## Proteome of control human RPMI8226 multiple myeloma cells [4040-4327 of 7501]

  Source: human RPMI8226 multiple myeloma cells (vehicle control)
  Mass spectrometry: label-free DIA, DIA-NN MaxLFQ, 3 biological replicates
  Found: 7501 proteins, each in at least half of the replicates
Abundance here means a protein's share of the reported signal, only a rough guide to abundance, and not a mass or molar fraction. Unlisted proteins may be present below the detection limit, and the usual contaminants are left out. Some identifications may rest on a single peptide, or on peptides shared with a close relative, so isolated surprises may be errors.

Splicing factor, arginine/serine-rich 19 (SCAF1) [Q9H7N4]: 18 ppm; Three-prime repair exonuclease 1 (TREX1) [Q9NSU2]: 18 ppm; Transforming growth factor beta-1 proprotein (TGFB1) [P01137]: 18 ppm; Glutamine amidotransferase-like class 1 domain-containing protein 1 (GATD1) [Q8NB37]: 18 ppm; Elongin-A (ELOA) [Q14241]: 18 ppm; Activating signal cointegrator 1 (TRIP4) [Q15650]: 18 ppm; Kynurenine--oxoglutarate transaminase 1 (KYAT1) [Q16773]: 18 ppm; RAD50-interacting protein 1 (RINT1) [Q6NUQ1]: 18 ppm; Probable E3 ubiquitin-protein ligase HERC4 (HERC4) [Q5GLZ8]: 18 ppm; Sororin (CDCA5) [Q96FF9]: 18 ppm; Conserved oligomeric Golgi complex subunit 8 (COG8) [Q96MW5]: 18 ppm; Epithelial cell adhesion molecule (EPCAM) [P16422]: 18 ppm; WW domain-containing adapter protein with coiled-coil (WAC) [Q9BTA9]: 18 ppm; tRNA 2'-phosphotransferase 1 (TRPT1) [Q86TN4]: 18 ppm; Ephrin-B1 (EFNB1) [P98172]: 18 ppm; Proline-rich protein 11 (PRR11) [Q96HE9]: 18 ppm; Exocyst complex component 3 (EXOC3) [O60645]: 18 ppm; Ubiquitin-like protein ISG15 (ISG15) [P05161]: 18 ppm; Vacuolar protein sorting-associated protein 18 homolog (VPS18) [Q9P253]: 18 ppm; WD repeat domain-containing protein 83 (WDR83) [Q9BRX9]: 18 ppm; BLOC-1-related complex subunit 5 (BORCS5) [Q969J3]: 18 ppm; Arylsulfatase B (ARSB) [P15848]: 18 ppm; Vacuolar protein sorting-associated protein 26B (VPS26B) [Q4G0F5]: 18 ppm; Disco-interacting protein 2 homolog B (DIP2B) [Q9P265]: 18 ppm.
GRIP and coiled-coil domain-containing protein 1 (GCC1) [Q96CN9]: 18 ppm; Elongation factor-like GTPase 1 (EFL1) [Q7Z2Z2]: 18 ppm; ER membrane protein complex subunit 10 (EMC10) [Q5UCC4]: 18 ppm; Death-associated protein 1 (DAP) [P51397]: 18 ppm; Mucin-1 (MUC1) [P15941]: 17 ppm; Cytoplasmic tRNA 2-thiolation protein 2 (CTU2) [Q2VPK5]: 17 ppm; Transmembrane and ubiquitin-like domain-containing protein 1 (TMUB1) [Q9BVT8]: 17 ppm; Mediator of RNA polymerase II transcription subunit 24 (MED24) [O75448]: 17 ppm; Breakpoint cluster region protein (BCR) [P11274]: 17 ppm; AP-3 complex subunit sigma-2 (AP3S2) [P59780]: 17 ppm; Disco-interacting protein 2 homolog A (DIP2A) [Q14689]: 17 ppm; TBC1 domain family member 13 (TBC1D13) [Q9NVG8]: 17 ppm; Glycogen debranching enzyme (AGL) [P35573]: 17 ppm; DNA-binding protein RFX5 (RFX5) [P48382]: 17 ppm; T-complex protein 1 subunit zeta-2 (CCT6B) [Q92526]: 17 ppm; Kelch-like ECH-associated protein 1 (KEAP1) [Q14145]: 17 ppm; Beta-parvin (PARVB) [Q9HBI1]: 17 ppm; Mitochondrial potassium channel ATP-binding subunit (ABCB8) [Q9NUT2]: 17 ppm; rRNA N(6)-adenosine-methyltransferase METTL5 (METTL5) [Q9NRN9]: 17 ppm; Sialidase-2 (NEU2) [Q9Y3R4]: 17 ppm; Tyrosine-protein phosphatase non-receptor type 9 (PTPN9) [P43378]: 17 ppm; GDP-fucose transporter 1 (SLC35C1) [Q96A29]: 17 ppm; Protein Churchill (CHURC1) [Q8WUH1]: 17 ppm; Heme A synthase COX15 (COX15) [Q7KZN9]: 17 ppm.
Inositol 1,4,5-triphosphate receptor associated 2 (IRAG2) [Q12912]: 17 ppm; Transmembrane protein 223 (TMEM223) [A0PJW6]: 17 ppm; WASH complex subunit 2A (WASHC2A) [Q641Q2]: 17 ppm; Transcription elongation factor 1 homolog (ELOF1) [P60002]: 17 ppm; Ferroptosis suppressor protein 1 (AIFM2) [Q9BRQ8]: 17 ppm; DNA/RNA-binding protein KIN17 (KIN) [O60870]: 17 ppm; Histone-lysine N-methyltransferase EZH1 (EZH1) [Q92800]: 17 ppm; Conserved oligomeric Golgi complex subunit 6 (COG6) [Q9Y2V7]: 17 ppm; Protein argonaute-1 (AGO1) [Q9UL18]: 17 ppm; Aurora kinase A (AURKA) [O14965]: 17 ppm; Pituitary tumor-transforming gene 1 protein-interacting protein (PTTG1IP) [P53801]: 17 ppm; Zinc finger protein 654 (ZNF654) [Q8IZM8]: 17 ppm; Peroxisomal membrane protein PEX16 (PEX16) [Q9Y5Y5]: 17 ppm; Endoplasmic reticulum mannosyl-oligosaccharide 1,2-alpha-mannosidase (MAN1B1) [Q9UKM7]: 17 ppm; SUZ RNA-binding domain-containing (SZRD1) [Q7Z422]: 17 ppm; Nucleolar protein 12 (NOL12) [Q9UGY1]: 17 ppm; Trafficking protein particle complex subunit 2 (TRAPPC2/TRAPPC2B) [P0DI81]: 17 ppm; Glucocorticoid modulatory element-binding protein 2 (GMEB2) [Q9UKD1]: 17 ppm; Differentially expressed in FDCP 6 homolog (DEF6) [Q9H4E7]: 17 ppm; Nucleoporin NDC1 (NDC1) [Q9BTX1]: 17 ppm; Translational activator of cytochrome c oxidase 1 (TACO1) [Q9BSH4]: 17 ppm; Double-strand break repair protein MRE11 (MRE11) [P49959]: 17 ppm; Copper-transporting ATPase 1 (ATP7A) [Q04656]: 17 ppm; Neuronal cell adhesion molecule (NRCAM) [Q92823]: 17 ppm.
Syntaxin-6 (STX6) [O43752]: 17 ppm; Methyl-CpG-binding domain protein 1 (MBD1) [Q9UIS9]: 17 ppm; Kinesin-like protein KIF14 (KIF14) [Q15058]: 17 ppm; Threonylcarbamoyl-AMP synthase (YRDC) [Q86U90]: 17 ppm; rRNA-processing protein FCF1 homolog (FCF1) [Q9Y324]: 17 ppm; Diphthine methyl ester synthase (DPH5) [Q9H2P9]: 17 ppm; Cytochrome c oxidase assembly protein COX11, mitochondrial (COX11) [Q9Y6N1]: 17 ppm; Anaphase-promoting complex subunit 4 (ANAPC4) [Q9UJX5]: 17 ppm; WD repeat-containing protein 89 (WDR89) [Q96FK6]: 17 ppm; Endophilin-B1 (SH3GLB1) [Q9Y371]: 17 ppm; Calcium/calmodulin-dependent protein kinase type II subunit gamma (CAMK2G) [Q13555]: 17 ppm; Syntaxin-binding protein 6 (STXBP6) [Q8NFX7]: 17 ppm; Rotatin (RTTN) [Q86VV8]: 17 ppm; WW domain-binding protein 4 (WBP4) [O75554]: 17 ppm; Trafficking protein particle complex subunit 1 (TRAPPC1) [Q9Y5R8]: 17 ppm; Arf-GAP with GTPase, ANK repeat and PH domain-containing protein 2 (AGAP2) [Q99490]: 17 ppm; A-kinase anchor protein 17A (AKAP17A) [Q02040]: 17 ppm; Protein KRI1 homolog (KRI1) [Q8N9T8]: 17 ppm; Chromatin modification-related protein MEAF6 (MEAF6) [Q9HAF1]: 17 ppm; Protein ECT2 (ECT2) [Q9H8V3]: 17 ppm; Plexin-B2 (PLXNB2) [O15031]: 17 ppm; Ubiquitin carboxyl-terminal hydrolase MINDY-1 (MINDY1) [Q8N5J2]: 17 ppm; Protein arginine N-methyltransferase 3 (PRMT3) [O60678]: 17 ppm; Choline transporter-like protein 1 (SLC44A1) [Q8WWI5]: 17 ppm.
RNA N(6)-adenosine-methyltransferase METTL16 (METTL16) [Q86W50]: 17 ppm; Coatomer subunit gamma-2 (COPG2) [Q9UBF2]: 17 ppm; NAD(P)H oxidoreductase RTN4IP1, mitochondrial (RTN4IP1) [Q8WWV3]: 17 ppm; Ferritin light chain (FTL) [P02792]: 17 ppm; Mitotic spindle assembly checkpoint protein MAD2B (MAD2L2) [Q9UI95]: 17 ppm; tRNA (cytosine(72)-C(5))-methyltransferase NSUN6 (NSUN6) [Q8TEA1]: 17 ppm; Ubiquitin-protein ligase E3C (UBE3C) [Q15386]: 17 ppm; Alpha-1,2-mannosyltransferase ALG9 (ALG9) [Q9H6U8]: 17 ppm; Outer kinetochore KNL1 complex subunit ZWINT (ZWINT) [O95229]: 17 ppm; Rab GTPase-activating protein 1 (RABGAP1) [Q9Y3P9]: 17 ppm; Transmembrane emp24 domain-containing protein 3 (TMED3) [Q9Y3Q3]: 17 ppm; Poly(A) polymerase beta (PAPOLB) [Q9NRJ5]: 17 ppm; Meiosis regulator and mRNA stability factor 1 (MARF1) [Q9Y4F3]: 17 ppm; Integrator complex subunit 7 (INTS7) [Q9NVH2]: 17 ppm; Acyl-coenzyme A synthetase ACSM3, mitochondrial (ACSM3) [Q53FZ2]: 17 ppm; WD repeat-containing protein 37 (WDR37) [Q9Y2I8]: 17 ppm; Ankyrin repeat domain-containing protein 54 (ANKRD54) [Q6NXT1]: 17 ppm; PX domain-containing protein kinase-like protein (PXK) [Q7Z7A4]: 17 ppm; Ataxin-2 (ATXN2) [Q99700]: 17 ppm; Coiled-coil domain-containing protein 174 (CCDC174) [Q6PII3]: 17 ppm; Protein lin-28 homolog B (LIN28B) [Q6ZN17]: 17 ppm; Transmembrane protein 115 (TMEM115) [Q12893]: 17 ppm; Protein kinase C iota type (PRKCI) [P41743]: 17 ppm; Carboxymethylenebutenolidase homolog (CMBL) [Q96DG6]: 17 ppm.
Protein argonaute-3 (AGO3) [Q9H9G7]: 17 ppm; Dehydrogenase/reductase SDR family member 7B (DHRS7B) [Q6IAN0]: 17 ppm; Protein virilizer homolog (VIRMA) [Q69YN4]: 17 ppm; Upstream stimulatory factor 2 (USF2) [Q15853]: 17 ppm; CTD nuclear envelope phosphatase 1 (CTDNEP1) [O95476]: 17 ppm; Galectin-9 (LGALS9) [O00182]: 17 ppm; DNA replication complex GINS protein PSF3 (GINS3) [Q9BRX5]: 17 ppm; Calcium-binding and coiled-coil domain-containing protein 2 (CALCOCO2) [Q13137]: 17 ppm; Integrator complex subunit 14 (INTS14) [Q96SY0]: 17 ppm; Exocyst complex component 2 (EXOC2) [Q96KP1]: 17 ppm; Biotin--protein ligase (HLCS) [P50747]: 17 ppm; Mothers against decapentaplegic homolog 4 (SMAD4) [Q13485]: 17 ppm; Katanin p60 ATPase-containing subunit A1 (KATNA1) [O75449]: 17 ppm; Cx9C motif-containing protein 4 (CMC4) [P56277]: 17 ppm; Fragile X messenger ribonucleoprotein 1 (FMR1) [Q06787]: 17 ppm; Rabankyrin-5 (ANKFY1) [Q9P2R3]: 17 ppm; RNA-binding protein 6 (RBM6) [P78332]: 17 ppm; Metal cation symporter ZIP14 (SLC39A14) [Q15043]: 17 ppm; Sec1 family domain-containing protein 2 (SCFD2) [Q8WU76]: 17 ppm; Plasma membrane calcium-transporting ATPase 4 (ATP2B4) [P23634]: 17 ppm; Gamma-adducin (ADD3) [Q9UEY8]: 17 ppm; Vacuolar fusion protein MON1 homolog B (MON1B) [Q7L1V2]: 17 ppm; KIF-binding protein (KIFBP) [Q96EK5]: 17 ppm; RNA polymerase II subunit A C-terminal domain phosphatase (CTDP1) [Q9Y5B0]: 16 ppm.
Centrin-2 (CETN2) [P41208]: 16 ppm; UDP-N-acetylglucosamine--dolichyl-phosphate N-acetylglucosaminephosphotransferase (DPAGT1) [Q9H3H5]: 16 ppm; GH3 domain-containing protein (GHDC) [Q8N2G8]: 16 ppm; Actin-binding LIM protein 1 (ABLIM1) [O14639]: 16 ppm; 1-acyl-sn-glycerol-3-phosphate acyltransferase beta (AGPAT2) [O15120]: 16 ppm; Conserved oligomeric Golgi complex subunit 2 (COG2) [Q14746]: 16 ppm; Ribokinase (RBKS) [Q9H477]: 16 ppm; Leukocyte immunoglobulin-like receptor subfamily B member 2 (LILRB2) [Q8N423]: 16 ppm; Nucleotide exchange factor SIL1 (SIL1) [Q9H173]: 16 ppm; Kinetochore protein Spc25 (SPC25) [Q9HBM1]: 16 ppm; Protein CUSTOS (CUSTOS) [Q96C57]: 16 ppm; Sorting nexin-20 (SNX20) [Q7Z614]: 16 ppm; Transmembrane protein 69 (TMEM69) [Q5SWH9]: 16 ppm; Calcium and integrin-binding protein 1 (CIB1) [Q99828]: 16 ppm; DNA-directed RNA polymerase III subunit RPC5 (POLR3E) [Q9NVU0]: 16 ppm; Required for meiotic nuclear division protein 1 homolog (RMND1) [Q9NWS8]: 16 ppm; Elongator complex protein 5 (ELP5) [Q8TE02]: 16 ppm; Calcineurin B homologous protein 3 (TESC) [Q96BS2]: 16 ppm; Homologous-pairing protein 2 homolog (PSMC3IP) [Q9P2W1]: 16 ppm; Myeloid differentiation primary response protein MyD88 (MYD88) [Q99836]: 16 ppm; Nucleolar protein 9 (NOP9) [Q86U38]: 16 ppm; CUGBP Elav-like family member 1 (CELF1) [Q92879]: 16 ppm; RAF proto-oncogene serine/threonine-protein kinase (RAF1) [P04049]: 16 ppm; General transcription factor IIE subunit 1 (GTF2E1) [P29083]: 16 ppm.
Cyclin-L1 (CCNL1) [Q9UK58]: 16 ppm; Tyrosine-protein kinase JAK3 (JAK3) [P52333]: 16 ppm; Exocyst complex component 5 (EXOC5) [O00471]: 16 ppm; E3 ubiquitin-protein transferase MAEA (MAEA) [Q7L5Y9]: 16 ppm; 1-acyl-sn-glycerol-3-phosphate acyltransferase alpha (AGPAT1) [Q99943]: 16 ppm; UPF0488 protein C8orf33 (C8orf33) [Q9H7E9]: 16 ppm; M-phase-specific PLK1-interacting protein (MPLKIP) [Q8TAP9]: 16 ppm; Coiled-coil domain-containing protein 97 (CCDC97) [Q96F63]: 16 ppm; GEM-interacting protein (GMIP) [Q9P107]: 16 ppm; CAAX prenyl protease 2 (RCE1) [Q9Y256]: 16 ppm; Mediator of RNA polymerase II transcription subunit 27 (MED27) [Q6P2C8]: 16 ppm; Ubiquitin carboxyl-terminal hydrolase 24 (USP24) [Q9UPU5]: 16 ppm; Dehydrogenase/reductase SDR family member 6 (BDH2) [Q9BUT1]: 16 ppm; Spliceosome-associated protein CWC15 homolog (CWC15) [Q9P013]: 16 ppm; E3 ubiquitin-protein ligase TRIM33 (TRIM33) [Q9UPN9]: 16 ppm; PALM2-AKAP2 fusion protein (PALM2AKAP2) [Q9Y2D5]: 16 ppm; RNA-binding protein 4B (RBM4B) [Q9BQ04]: 16 ppm; Deoxyribonuclease TATDN1 (TATDN1) [Q6P1N9]: 16 ppm; Dynactin subunit 5 (DCTN5) [Q9BTE1]: 16 ppm; Bromodomain-containing protein 3 (BRD3) [Q15059]: 16 ppm; Ataxin-7-like protein 3B (ATXN7L3B) [Q96GX2]: 16 ppm; Methionine synthase (MTR) [Q99707]: 16 ppm; Nuclear body protein SP140 (SP140) [Q13342]: 16 ppm; Kynurenine 3-monooxygenase (KMO) [O15229]: 16 ppm.
V-type proton ATPase 116 kDa subunit a 3 (TCIRG1) [Q13488]: 16 ppm; Phospholysine phosphohistidine inorganic pyrophosphate phosphatase (LHPP) [Q9H008]: 16 ppm; Protein phosphatase EYA3 (EYA3) [Q99504]: 16 ppm; Centrosomal protein of 128 kDa (CEP128) [Q6ZU80]: 16 ppm; Telomere length regulation protein TEL2 homolog (TELO2) [Q9Y4R8]: 16 ppm; Protein max (MAX) [P61244]: 16 ppm; Histone-lysine N-methyltransferase SMYD3 (SMYD3) [Q9H7B4]: 16 ppm; Choline/ethanolamine kinase (CHKB) [Q9Y259]: 16 ppm; Liprin-alpha-1 (PPFIA1) [Q13136]: 16 ppm; Triple functional domain protein (TRIO) [O75962]: 16 ppm; DENN domain-containing protein 4C (DENND4C) [Q5VZ89]: 16 ppm; E3 SUMO-protein ligase NSE2 (NSMCE2) [Q96MF7]: 16 ppm; TOX high mobility group box family member 4 (TOX4) [O94842]: 16 ppm; Integrator complex subunit 1 (INTS1) [Q8N201]: 16 ppm; Protein zwilch homolog (ZWILCH) [Q9H900]: 16 ppm; Acyl-coenzyme A thioesterase MBLAC2 (MBLAC2) [Q68D91]: 16 ppm; Etoposide-induced protein 2.4 homolog (EI24) [O14681]: 16 ppm; Pseudouridylate synthase RPUSD2 (RPUSD2) [Q8IZ73]: 16 ppm; Sodium/hydrogen exchanger 9 (SLC9A9) [Q8IVB4]: 16 ppm; Protein spinster homolog 1 (SPNS1) [Q9H2V7]: 16 ppm; Late secretory pathway protein AVL9 homolog (AVL9) [Q8NBF6]: 16 ppm; G-protein-signaling modulator 3 (GPSM3) [Q9Y4H4]: 16 ppm; Cyclin-dependent kinase 14 (CDK14) [O94921]: 16 ppm; WD repeat-containing protein 55 (WDR55) [Q9H6Y2]: 16 ppm.
Folylpolyglutamate synthase, mitochondrial (FPGS) [Q05932]: 16 ppm; Mitogen-activated protein kinase kinase kinase 4 (MAP3K4) [Q9Y6R4]: 16 ppm; tRNA-dihydrouridine(20) synthase [NAD(P)+]-like (DUS2) [Q9NX74]: 16 ppm; Golgi membrane protein 1 (GOLM1) [Q8NBJ4]: 16 ppm; Protein FAM91A1 (FAM91A1) [Q658Y4]: 16 ppm; RISC-loading complex subunit TARBP2 (TARBP2) [Q15633]: 16 ppm; Serine/threonine-protein kinase pim-2 (PIM2) [Q9P1W9]: 16 ppm; Protein mono-ADP-ribosyltransferase PARP14 (PARP14) [Q460N5]: 16 ppm; 2-(3-amino-3-carboxypropyl)histidine synthase subunit 1 (DPH1) [Q9BZG8]: 16 ppm; Ras-related protein Rab-11A (RAB11A) [P62491]: 16 ppm; Surfeit locus protein 6 (SURF6) [O75683]: 16 ppm; Sorting nexin-17 (SNX17) [Q15036]: 16 ppm; Transcription initiation factor TFIID subunit 6 (TAF6) [P49848]: 16 ppm; Tumor necrosis factor alpha-induced protein 8 (TNFAIP8) [O95379]: 16 ppm; Phosphatidylinositol 3-kinase regulatory subunit alpha (PIK3R1) [P27986]: 16 ppm; Ras-related protein Rab-7L1 (RAB29) [O14966]: 16 ppm; WD repeat-containing protein 76 (WDR76) [Q9H967]: 16 ppm; CCR4-NOT transcription complex subunit 11 (CNOT11) [Q9UKZ1]: 16 ppm; Protein Hook homolog 1 (HOOK1) [Q9UJC3]: 16 ppm; EH domain-containing protein 3 (EHD3) [Q9NZN3]: 16 ppm; Calmodulin-regulated spectrin-associated protein 2 (CAMSAP2) [Q08AD1]: 16 ppm; Mitochondrial ribosome and complex I assembly factor AltMIEF1 (MIEF1) [L0R8F8]: 16 ppm; Rho GTPase-activating protein 17 (ARHGAP17) [Q68EM7]: 16 ppm; Ubiquitin carboxyl-terminal hydrolase 22 (USP22) [Q9UPT9]: 16 ppm.
Zinc finger protein 277 (ZNF277) [Q9NRM2]: 16 ppm; Mediator of RNA polymerase II transcription subunit 14 (MED14) [O60244]: 16 ppm; Trafficking protein particle complex subunit 12 (TRAPPC12) [Q8WVT3]: 16 ppm; Major facilitator superfamily domain-containing protein 10 (MFSD10) [Q14728]: 16 ppm; PRKR-interacting protein 1 (PRKRIP1) [Q9H875]: 16 ppm; Bromodomain-containing protein 9 (BRD9) [Q9H8M2]: 16 ppm; Mediator of RNA polymerase II transcription subunit 18 (MED18) [Q9BUE0]: 16 ppm; Origin recognition complex subunit 1 (ORC1) [Q13415]: 16 ppm; ATP synthase mitochondrial F1 complex assembly factor 1 (ATPAF1) [Q5TC12]: 16 ppm; Mitofusin-1 (MFN1) [Q8IWA4]: 16 ppm; NHL repeat-containing protein 2 (NHLRC2) [Q8NBF2]: 16 ppm; Protein YIPF6 (YIPF6) [Q96EC8]: 16 ppm; Zinc finger CCCH domain-containing protein 8 (ZC3H8) [Q8N5P1]: 16 ppm; Density-regulated protein (DENR) [O43583]: 16 ppm; RNA polymerase II elongation factor ELL (ELL) [P55199]: 16 ppm; E3 ubiquitin-protein ligase TRIM4 (TRIM4) [Q9C037]: 16 ppm; UDP-galactose translocator (SLC35A2) [P78381]: 16 ppm; PH-interacting protein (PHIP) [Q8WWQ0]: 16 ppm; Trafficking protein particle complex subunit 6A (TRAPPC6A) [O75865]: 16 ppm; Pre-mRNA-splicing factor SLU7 (SLU7) [O95391]: 16 ppm; Dual specificity mitogen-activated protein kinase kinase 4 (MAP2K4) [P45985]: 16 ppm; AT-rich interactive domain-containing protein 4B (ARID4B) [Q4LE39]: 16 ppm; Golgin subfamily A member 3 (GOLGA3) [Q08378]: 16 ppm; Myeloid-associated differentiation marker (MYADM) [Q96S97]: 16 ppm.
Ceramide synthase 4 (CERS4) [Q9HA82]: 16 ppm; Eukaryotic translation initiation factor 2-alpha kinase 3 (EIF2AK3) [Q9NZJ5]: 15 ppm; NCK-interacting protein with SH3 domain (NCKIPSD) [Q9NZQ3]: 15 ppm; Protein THEM6 (THEM6) [Q8WUY1]: 15 ppm; ER degradation-enhancing alpha-mannosidase-like protein 2 (EDEM2) [Q9BV94]: 15 ppm; Exocyst complex component 8 (EXOC8) [Q8IYI6]: 15 ppm; Cell division cycle-associated protein 2 (CDCA2) [Q69YH5]: 15 ppm; Biogenesis of lysosome-related organelles complex 1 subunit 2 (BLOC1S2) [Q6QNY1]: 15 ppm; Induced myeloid leukemia cell differentiation protein Mcl-1 (MCL1) [Q07820]: 15 ppm; tRNA-splicing endonuclease subunit Sen34 (TSEN34) [Q9BSV6]: 15 ppm; Glycosylated lysosomal membrane protein (GLMP) [Q8WWB7]: 15 ppm; Inhibitor of nuclear factor kappa-B kinase subunit alpha (CHUK) [O15111]: 15 ppm; Ras-related protein Rab-33A (RAB33A) [Q14088]: 15 ppm; Cyclin-G-associated kinase (GAK) [O14976]: 15 ppm; Target of rapamycin complex 2 subunit MAPKAP1 (MAPKAP1) [Q9BPZ7]: 15 ppm; Histone deacetylase 7 (HDAC7) [Q8WUI4]: 15 ppm; Dol-P-Glc:Glc(2)Man(9)GlcNAc(2)-PP-Dol alpha-1,2-glucosyltransferase (ALG10) [Q5BKT4]: 15 ppm; Non-structural maintenance of chromosomes element 1 homolog (NSMCE1) [Q8WV22]: 15 ppm; Vacuolar protein-sorting-associated protein 36 (VPS36) [Q86VN1]: 15 ppm; Caspase-7 (CASP7) [P55210]: 15 ppm; Thyroid transcription factor 1-associated protein 26 (CCDC59) [Q9P031]: 15 ppm; Regulatory-associated protein of mTOR (RPTOR) [Q8N122]: 15 ppm; Mitotic checkpoint serine/threonine-protein kinase BUB1 beta (BUB1B) [O60566]: 15 ppm; Interferon-related developmental regulator 2 (IFRD2) [Q12894]: 15 ppm.